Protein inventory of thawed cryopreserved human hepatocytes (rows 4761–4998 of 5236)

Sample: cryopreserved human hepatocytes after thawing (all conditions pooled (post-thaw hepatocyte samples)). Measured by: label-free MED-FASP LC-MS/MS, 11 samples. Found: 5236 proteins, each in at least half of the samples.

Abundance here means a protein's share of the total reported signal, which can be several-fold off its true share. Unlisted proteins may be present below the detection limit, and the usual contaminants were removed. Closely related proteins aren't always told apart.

rank	gene	description	amount (ppm)	seen_in
4761	REPS2	RalBP1-associated Eps domain-containing protein 2	1.5	10/11
4762	TXNRD3	Thioredoxin reductase 3	1.5	9/11
4763	FURIN	Furin	1.5	10/11
4764	FITM2	Acyl-coenzyme A diphosphatase FITM2	1.5	10/11
4765	HEXIM1	Protein HEXIM1	1.5	10/11
4766	PAPOLA/PAPOLB	Poly(A) polymerase alpha	1.5	10/11
4767	CDK13	Cyclin-dependent kinase 13	1.5	10/11
4768	CCDC12	Coiled-coil domain-containing protein 12	1.5	8/11
4769	TRIM15	E3 ubiquitin-protein ligase TRIM15	1.5	8/11
4770	LRCH3	DISP complex protein LRCH3	1.5	11/11
4771	PAPSS1	Bifunctional 3'-phosphoadenosine 5'-phosphosulfate synthase 1	1.5	9/11
4772	NCEH1	Neutral cholesterol ester hydrolase 1	1.5	8/11
4773	TOP3A	DNA topoisomerase 3-alpha	1.5	9/11
4774	CIC	Protein capicua homolog	1.5	9/11
4775	RPP14	Ribonuclease P protein subunit p14	1.5	10/11
4776	PATJ	InaD-like protein	1.5	11/11
4777	SLC15A1	Solute carrier family 15 member 1	1.5	9/11
4778	HFE	Hereditary hemochromatosis protein	1.5	10/11
4779	ANKMY2	Ankyrin repeat and MYND domain-containing protein 2	1.5	9/11
4780	CYBA	Cytochrome b-245 light chain	1.4	10/11
4781	POLR2L	DNA-directed RNA polymerases I, II, and III subunit RPABC5	1.4	10/11
4782	TSEN34	tRNA-splicing endonuclease subunit Sen34	1.4	11/11
4783	CALML4	Calmodulin-like protein 4	1.4	9/11
4784	CADM1	Cell adhesion molecule 1	1.4	7/11
4785	UBR1	E3 ubiquitin-protein ligase UBR1	1.4	9/11
4786	UBFD1	Ubiquitin domain-containing protein UBFD1	1.4	9/11
4787	TSKU	Tsukushi	1.4	11/11
4788	WAPL	Wings apart-like protein homolog	1.4	8/11
4789	MED24	Mediator of RNA polymerase II transcription subunit 24	1.4	11/11
4790	PPP4R3B	Serine/threonine-protein phosphatase 4 regulatory subunit 3B	1.4	10/11
4791	ERCC5	DNA excision repair protein ERCC-5	1.4	10/11
4792	CAP2	Adenylyl cyclase-associated protein 2	1.4	8/11
4793	RFK	Riboflavin kinase	1.4	10/11
4794	CARNMT1	Carnosine N-methyltransferase	1.4	10/11
4795	RSAD1	Radical S-adenosyl methionine domain-containing protein 1, mitochondrial	1.4	11/11
4796	DNAJC17	DnaJ homolog subfamily C member 17	1.4	8/11
4797	SENP3	Sentrin-specific protease 3	1.4	9/11
4798	UBIAD1	UbiA prenyltransferase domain-containing protein 1	1.4	9/11
4799	SEPTIN8	Septin-8	1.4	8/11
4800	AFG2A	ATPase family gene 2 protein homolog A	1.4	10/11
4801	GCC2	GRIP and coiled-coil domain-containing protein 2	1.4	10/11
4802	MRPL52	Large ribosomal subunit protein mL52	1.4	8/11
4803	DEPTOR	DEP domain-containing mTOR-interacting protein	1.4	8/11
4804	AKTIP	AKT-interacting protein	1.4	9/11
4805	WIPI2	WD repeat domain phosphoinositide-interacting protein 2	1.4	11/11
4806	NF1	Neurofibromin	1.4	11/11
4807	GSDMA	Gasdermin-A	1.4	9/11
4808	SZT2	KICSTOR complex protein SZT2	1.4	10/11
4809	SCYL3	Protein-associating with the carboxyl-terminal domain of ezrin	1.4	10/11
4810	CDK9	Cyclin-dependent kinase 9	1.4	10/11
4811	ERO1B	ERO1-like protein beta	1.4	9/11
4812	VPS11	Vacuolar protein sorting-associated protein 11 homolog	1.4	9/11
4813	ADA2	Adenosine deaminase 2	1.4	9/11
4814	ACSL6	Long-chain-fatty-acid--CoA ligase 6	1.4	10/11
4815	SAP30BP	SAP30-binding protein	1.4	9/11
4816	EXOSC1	Exosome complex component CSL4	1.3	10/11
4817	RBBP5	Retinoblastoma-binding protein 5	1.3	9/11
4818	NEK7	Serine/threonine-protein kinase Nek7	1.3	10/11
4819	TMUB2	Transmembrane and ubiquitin-like domain-containing protein 2	1.3	10/11
4820	CYFIP2	Cytoplasmic FMR1-interacting protein 2	1.3	11/11
4821	ZNF592	Zinc finger protein 592	1.3	10/11
4822	AK6	Adenylate kinase isoenzyme 6	1.3	8/11
4823	ATP13A3	Polyamine-transporting ATPase 13A3	1.3	11/11
4824	INPP1	Inositol polyphosphate 1-phosphatase	1.3	11/11
4825	CASP3	Caspase-3	1.3	9/11
4826	GSTA4	Glutathione S-transferase A4	1.3	9/11
4827	FBXL4	F-box/LRR-repeat protein 4	1.3	9/11
4828	MRTFB	Myocardin-related transcription factor B	1.3	10/11
4829	SPTY2D1	Protein SPT2 homolog	1.3	11/11
4830	DPY19L3	Protein C-mannosyl-transferase DPY19L3	1.3	10/11
4831	PPP4R1	Serine/threonine-protein phosphatase 4 regulatory subunit 1	1.3	9/11
4832	INPP5A	Inositol polyphosphate-5-phosphatase A	1.3	10/11
4833	PTPN2	Tyrosine-protein phosphatase non-receptor type 2	1.3	9/11
4834	POLD1	DNA polymerase delta catalytic subunit	1.3	10/11
4835	DENND4C	DENN domain-containing protein 4C	1.3	9/11
4836	BABAM1	BRISC and BRCA1-A complex member 1	1.3	10/11
4837	B4GALT7	Beta-1,4-galactosyltransferase 7	1.3	9/11
4838	NF2	Merlin	1.3	10/11
4839	MMP8	Neutrophil collagenase	1.3	6/11
4840	YAP1	Transcriptional coactivator YAP1	1.3	10/11
4841	FIBP	Acidic fibroblast growth factor intracellular-binding protein	1.3	10/11
4842	MAGIX	PDZ domain-containing protein MAGIX	1.3	8/11
4843	TMEM50A	Transmembrane protein 50A	1.3	11/11
4844	ARHGEF5	Rho guanine nucleotide exchange factor 5	1.3	9/11
4845	IPO11	Importin-11	1.3	9/11
4846	WAC	WW domain-containing adapter protein with coiled-coil	1.3	7/11
4847	METTL16	RNA N(6)-adenosine-methyltransferase METTL16	1.3	11/11
4848	USP19	Ubiquitin carboxyl-terminal hydrolase 19	1.3	11/11
4849	USP4	Ubiquitin carboxyl-terminal hydrolase 4	1.3	10/11
4850	DHX37	Probable ATP-dependent RNA helicase DHX37	1.3	9/11
4851	RAP1B	RAP1B, member of RAS oncogene family	1.3	7/11
4852	PRAP1	Proline-rich acidic protein 1	1.3	11/11
4853	PAFAH1B2	Platelet-activating factor acetylhydrolase IB subunit alpha2	1.3	8/11
4854	BRD8	Bromodomain-containing protein 8	1.3	11/11
4855	NMT2	Glycylpeptide N-tetradecanoyltransferase 2	1.3	11/11
4856	FPGT	Fucose-1-phosphate guanylyltransferase	1.3	9/11
4857	ATF3	Cyclic AMP-dependent transcription factor ATF-3	1.3	7/11
4858	CASP8	Caspase-8	1.3	9/11
4859	APC	Adenomatous polyposis coli protein	1.3	10/11
4860	TTC39B	Tetratricopeptide repeat protein 39B	1.3	9/11
4861	SELENOK	Selenoprotein K	1.2	6/11
4862	PPHLN1	Periphilin-1	1.2	10/11
4863	IFT25	Intraflagellar transport protein 25 homolog	1.2	9/11
4864	APPL2	DCC-interacting protein 13-beta	1.2	10/11
4865	OGFOD2	2-oxoglutarate and iron-dependent oxygenase domain-containing protein 2	1.2	7/11
4866	DCAF7	DDB1- and CUL4-associated factor 7	1.2	9/11
4867	ATG9A	Autophagy-related protein 9A	1.2	11/11
4868	USP33	Ubiquitin carboxyl-terminal hydrolase 33	1.2	9/11
4869	GSPT2	Eukaryotic peptide chain release factor GTP-binding subunit ERF3B	1.2	9/11
4870	UBA5	Ubiquitin-like modifier-activating enzyme 5	1.2	8/11
4871	CNOT2	CCR4-NOT transcription complex subunit 2	1.2	8/11
4872	PROC	Vitamin K-dependent protein C	1.2	9/11
4873	UTP11	Probable U3 small nucleolar RNA-associated protein 11	1.2	9/11
4874	SUMF1	Formylglycine-generating enzyme	1.2	7/11
4875	RECQL5	ATP-dependent DNA helicase Q5	1.2	10/11
4876	RBM3	RNA-binding protein 3	1.2	8/11
4877	AGO2	Protein argonaute-2	1.2	8/11
4878	TPRKB	EKC/KEOPS complex subunit TPRKB	1.2	7/11
4879	TRAF6	TNF receptor-associated factor 6	1.2	7/11
4880	SLMAP	Sarcolemmal membrane-associated protein	1.2	9/11
4881	VEZF1	Vascular endothelial zinc finger 1	1.2	10/11
4882	EDEM1	ER degradation-enhancing alpha-mannosidase-like protein 1	1.2	7/11
4883	TUBGCP2	Gamma-tubulin complex component 2	1.2	9/11
4884	DPF2	Zinc finger protein ubi-d4	1.2	10/11
4885	CYP3A7	Cytochrome P450 3A7	1.2	8/11
4886	PDP1	[Pyruvate dehydrogenase [acetyl-transferring]]-phosphatase 1, mitochondrial	1.2	9/11
4887	NBEAL1	Neurobeachin-like protein 1	1.2	9/11
4888	SRFBP1	Serum response factor-binding protein 1	1.2	9/11
4889	BCL2L11	Bcl-2-like protein 11	1.2	9/11
4890	MPHOSPH8	M-phase phosphoprotein 8	1.2	10/11
4891	GRAMD2B	GRAM domain-containing protein 2B	1.2	10/11
4892	ZNF593	Zinc finger protein 593	1.2	9/11
4893	CERT1	Ceramide transfer protein	1.1	9/11
4894	NCBP2	Nuclear cap-binding protein subunit 2	1.1	9/11
4895	PANX1	Pannexin-1	1.1	8/11
4896	KCTD21	BTB/POZ domain-containing protein KCTD21	1.1	9/11
4897	TMF1	TATA element modulatory factor	1.1	9/11
4898	NHSL1	NHS-like protein 1	1.1	9/11
4899	SMARCB1	SWI/SNF-related matrix-associated actin-dependent regulator of chromatin subfamily B member 1	1.1	10/11
4900	SDAD1	Protein SDA1 homolog	1.1	10/11
4901	PPIE	Peptidyl-prolyl cis-trans isomerase E	1.1	8/11
4902	STARD5	StAR-related lipid transfer protein 5	1.1	8/11
4903	CASKIN2	Caskin-2	1.1	9/11
4904	SMNDC1	Survival of motor neuron-related-splicing factor 30	1.1	8/11
4905	GPLD1	Phosphatidylinositol-glycan-specific phospholipase D	1.1	9/11
4906	STAMBP	STAM-binding protein	1.1	7/11
4907	XRN1	5'-3' exoribonuclease 1	1.1	9/11
4908	COPZ2	Coatomer subunit zeta-2	1.1	9/11
4909	SGMS1	Phosphatidylcholine:ceramide cholinephosphotransferase 1	1.1	10/11
4910	RCL1	RNA 3'-terminal phosphate cyclase-like protein	1.1	11/11
4911	BUD13	BUD13 homolog	1.1	8/11
4912	MALSU1	Mitochondrial assembly of ribosomal large subunit protein 1	1.1	8/11
4913	UBE2J2	Ubiquitin-conjugating enzyme E2 J2	1.1	10/11
4914	RAB30	Ras-related protein Rab-30	1.1	11/11
4915	SNX8	Sorting nexin-8	1.1	8/11
4916	CNOT10	CCR4-NOT transcription complex subunit 10	1.1	10/11
4917	GRB10	Growth factor receptor-bound protein 10	1.1	7/11
4918	CEP170B	Centrosomal protein of 170 kDa protein B	1.1	7/11
4919	GTPBP1	GTP-binding protein 1	1.1	8/11
4920	LMBRD2	G-protein coupled receptor-associated protein LMBRD2	1.1	9/11
4921	ARMH3	Armadillo-like helical domain-containing protein 3	1.1	11/11
4922	NLE1	Notchless protein homolog 1	1.1	7/11
4923	MAN2A2	Alpha-mannosidase 2x	1.1	9/11
4924	ZNF281	Zinc finger protein 281	1.1	9/11
4925	SHC1	SHC-transforming protein 1	1.1	9/11
4926	VRK2	Serine/threonine-protein kinase VRK2	1.1	10/11
4927	RASSF7	Ras association domain-containing protein 7	1.1	10/11
4928	MRPS18C	Small ribosomal subunit protein bS18m	1.1	8/11
4929	MED15	Mediator of RNA polymerase II transcription subunit 15	1.1	8/11
4930	C1orf53	Uncharacterized protein C1orf53	1.1	6/11
4931	ABHD5	1-acylglycerol-3-phosphate O-acyltransferase ABHD5	1.1	10/11
4932	DMAC2	Distal membrane-arm assembly complex protein 2	1.1	7/11
4933	BLOC1S1	Biogenesis of lysosome-related organelles complex 1 subunit 1	1.1	9/11
4934	PLD1	Phospholipase D1	1.1	8/11
4935	EXD2	Exonuclease 3'-5' domain-containing protein 2	1.1	11/11
4936	C1orf226	Uncharacterized protein C1orf226	1.1	10/11
4937	UBAC1	Ubiquitin-associated domain-containing protein 1	1.1	10/11
4938	YBX3	Y-box-binding protein 3	1.1	10/11
4939	FAF1	FAS-associated factor 1	1.1	6/11
4940	BNIP3L	BCL2/adenovirus E1B 19 kDa protein-interacting protein 3-like	1.1	7/11
4941	TERF1	Telomeric repeat-binding factor 1	1.1	8/11
4942	EIF4G3	Eukaryotic translation initiation factor 4 gamma 3	1.1	10/11
4943	C19orf47	Uncharacterized protein C19orf47	1	10/11
4944	TLE1	Transducin-like enhancer protein 1	1	11/11
4945	STAP2	Signal-transducing adaptor protein 2	1	7/11
4946	NAA25	N-alpha-acetyltransferase 25, NatB auxiliary subunit	1	9/11
4947	ZSWIM8	Zinc finger SWIM domain-containing protein 8	1	11/11
4948	GCC1	GRIP and coiled-coil domain-containing protein 1	1	8/11
4949	MARK2	Serine/threonine-protein kinase MARK2	1	6/11
4950	RBP1	Retinol-binding protein 1	1	7/11
4951	ARHGEF26	Rho guanine nucleotide exchange factor 26	1	11/11
4952	TXLNG	Gamma-taxilin	1	9/11
4953	ANAPC2	Anaphase-promoting complex subunit 2	1	8/11
4954	TMX3	Protein disulfide-isomerase TMX3	1	8/11
4955	DOCK1	Dedicator of cytokinesis protein 1	1	8/11
4956	WIZ	Protein Wiz	1	7/11
4957	AFTPH	Aftiphilin	1	10/11
4958	RBM15B	Putative RNA-binding protein 15B	1	9/11
4959	C11orf68	UPF0696 protein C11orf68	1	8/11
4960	ZNF318	Zinc finger protein 318	1	10/11
4961	ASPA	Aspartoacylase	1	8/11
4962	PRKCD	Protein kinase C delta type	1	6/11
4963	PCSK6	Proprotein convertase subtilisin/kexin type 6	1	11/11
4964	UNC13B	Protein unc-13 homolog B	1	8/11
4965	PRPF39	Pre-mRNA-processing factor 39	0.99	8/11
4966	POLR1B	DNA-directed RNA polymerase I subunit RPA2	0.99	10/11
4967	GSTP1	Glutathione S-transferase P	0.99	7/11
4968	SNX15	Sorting nexin-15	0.99	7/11
4969	CDK6	Cyclin-dependent kinase 6	0.99	7/11
4970	EPHA2	Ephrin type-A receptor 2	0.99	10/11
4971	MORC2	ATPase MORC2	0.98	10/11
4972	FETUB	Fetuin-B	0.98	10/11
4973	PUS10	tRNA pseudouridine synthase Pus10	0.97	8/11
4974	RFX5	DNA-binding protein RFX5	0.97	9/11
4975	PXDC1	PX domain-containing protein 1	0.96	7/11
4976	NR2F1/NR2F2	COUP transcription factor 1	0.96	8/11
4977	KLHL22	Kelch-like protein 22	0.96	8/11
4978	MINK1	Misshapen-like kinase 1	0.96	10/11
4979	PCF11	Pre-mRNA cleavage complex 2 protein Pcf11	0.96	10/11
4980	PBRM1	Protein polybromo-1	0.96	9/11
4981	PSEN1	Presenilin-1	0.95	9/11
4982	REEP4	Receptor expression-enhancing protein 4	0.95	7/11
4983	SPTLC3	Serine palmitoyltransferase 3	0.95	10/11
4984	BLTP2	Bridge-like lipid transfer protein family member 2	0.95	10/11
4985	POLR3A	DNA-directed RNA polymerase III subunit RPC1	0.95	9/11
4986	GLE1	mRNA export factor GLE1	0.95	9/11
4987	POP7	Ribonuclease P protein subunit p20	0.95	6/11
4988	MBD1	Methyl-CpG-binding domain protein 1	0.94	11/11
4989	CRYZL1	Quinone oxidoreductase-like protein 1	0.94	10/11
4990	GTF2B	Transcription initiation factor IIB	0.94	11/11
4991	ADCK1	AarF domain-containing protein kinase 1	0.94	7/11
4992	VPS39	Vam6/Vps39-like protein	0.93	10/11
4993	FAM20C	Extracellular serine/threonine protein kinase FAM20C	0.93	9/11
4994	XPO4	Exportin-4	0.93	10/11
4995	TUBGCP3	Gamma-tubulin complex component 3	0.92	9/11
4996	FHL1	Four and a half LIM domains protein 1	0.92	6/11
4997	DNAJC21	DnaJ homolog subfamily C member 21	0.92	6/11
4998	UBE2G1	Ubiquitin-conjugating enzyme E2 G1	0.92	8/11